## Plasmepsin III (PMIII) in Plasmodium falciparum

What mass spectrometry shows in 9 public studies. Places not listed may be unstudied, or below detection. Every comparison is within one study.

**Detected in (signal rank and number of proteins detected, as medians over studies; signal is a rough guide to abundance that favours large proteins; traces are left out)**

  asexual blood stage (Plasmodium falciparum with Homo sapiens)  no. 98 of 5900 (1 study)
  gametocytes  no. 76 of 3300 (2 studies, 35 to 120)
  cultured cells  no. 92 of 3500 (3 studies, 67 to 180)
  stage V gametocytes  no. 96 of 2300 (1 study)
  ookinetes  no. 230 of 1400 (1 study)

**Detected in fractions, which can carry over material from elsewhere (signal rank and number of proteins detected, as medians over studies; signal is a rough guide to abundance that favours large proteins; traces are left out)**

  gametocytes, 45-60% sucrose fraction  no. 140 of 1700 (1 study)
  gametocytes, 35-45% sucrose fraction  no. 170 of 1700 (1 study)
  gametocytes, 25-35% sucrose fraction  no. 180 of 1600 (1 study)

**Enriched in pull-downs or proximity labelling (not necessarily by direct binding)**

  probe pull-downs from saponin-freed Plasmodium falciparum 3D7 blood-stage parasites | probe 1590 pull-down vs DMSO control | 4.3× (n=3)
  probe pull-downs from saponin-freed Plasmodium falciparum 3D7 blood-stage parasites | probe 1591 pull-down vs DMSO control | 3× (n=3)